# TG 12:0_18:2_16:0

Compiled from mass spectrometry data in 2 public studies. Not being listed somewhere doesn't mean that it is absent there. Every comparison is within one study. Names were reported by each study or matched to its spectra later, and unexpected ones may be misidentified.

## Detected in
blood plasma (Homo sapiens) | 1 study
lung (Mus musculus) | 1 study
lung (Mus musculus with Mycobacterium tuberculosis) | 1 study